== PTAC14 (Protein PLASTID TRANSCRIPTIONALLY ACTIVE 14) in Arabidopsis thaliana ==

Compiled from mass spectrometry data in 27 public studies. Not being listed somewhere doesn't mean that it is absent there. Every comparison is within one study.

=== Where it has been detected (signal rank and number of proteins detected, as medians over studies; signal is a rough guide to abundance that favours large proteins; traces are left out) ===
- shoot — rank 2000 of 4400 (5 studies, 1800 to 2200)
- seedling — rank 2100 of 4900 (11 studies, middle half 1800 to 2500)
- whole plant — rank 2300 of 4800 (4 studies, 1600 to 3900)
- leaf — rank 2100 of 3800 (2 studies, 1700 to 2600)

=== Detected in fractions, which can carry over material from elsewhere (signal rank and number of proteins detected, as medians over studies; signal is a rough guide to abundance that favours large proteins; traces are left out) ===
- inflorescence, nuclei-enriched extract — rank 630 of 3200 (1 study)

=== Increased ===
- clpc1 mutant vs wild type [seedlings of Arabidopsis thaliana Col-0]: 2.4x (n=3)
- gun1-101 clpc1 double mutant (20 days) vs wild type (11 days) [seedlings of Arabidopsis thaliana Col-0]: 1.8x (n=3)
- 24 h white light vs 0 h (etiolated) [whole seedlings of Arabidopsis thaliana Col-0 grown 3 days in the dark]: 3.6x (n=3)
- 48 h white light vs 0 h (etiolated) [whole seedlings of Arabidopsis thaliana Col-0 grown 3 days in the dark]: 3.5x (n=3)
- 72 h white light vs 0 h (etiolated) [whole seedlings of Arabidopsis thaliana Col-0 grown 3 days in the dark]: 4.7x (n=3)
- 96 h white light vs 0 h (etiolated) [whole seedlings of Arabidopsis thaliana Col-0 grown 3 days in the dark]: 3.4x (n=3)

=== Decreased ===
- Cvi-0 vs Col-0, imbibed seeds, monosomal fraction [seeds of Arabidopsis thaliana accession Cvi-0 vs seeds of Arabidopsis thaliana accession Col-0]: 4.3x (n=3)
- Cvi-0 vs Col-0, imbibed seeds, polysomal fraction [seeds of Arabidopsis thaliana accession Cvi-0 vs seeds of Arabidopsis thaliana accession Col-0]: 2.7x (n=3)
- flg22 (16 h) vs untreated [10-day-old Arabidopsis thaliana Col-0 seedlings grown in liquid culture]: 1.7x (n=4)
- 150 mM NaCl for 2 days vs untreated, in Col-0 [seedlings of Arabidopsis thaliana Col-0]: 1.7x (n=3)
- carbon starvation vs control with carbon [Arabidopsis thaliana Col-0 plants]: 2.5x (n=4)
- nitrogen starvation vs control with nitrogen [Arabidopsis thaliana Col-0 plants]: 2.6x (n=4)
- nitrogen starvation vs control with nitrogen, in atg5 knockout [Arabidopsis thaliana plants]: 4.4x (n=4)
- carbon starvation vs control with carbon, in atg7 knockout [Arabidopsis thaliana plants]: 3.8x (n=4); this study has 3 more such comparisons

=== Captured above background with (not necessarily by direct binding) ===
- YFP-RH3 pull-down vs untransformed control, Pst DC3000 hrcC- inoculated [anti-GFP pull-downs from leaves of adult Arabidopsis thaliana plants inoculated with Pseudomonas syringae pv. tomato DC3000 hrcC-]: 4.2x (n=3)
- ACINUS-VENUS-TurboID pull-down vs YFP-TurboID control pull-down [anti-GFP pull-downs from nucleus-enriched extracts of 10-day-old Arabidopsis thaliana seedlings]: quantified only in ACINUS bait (n=3)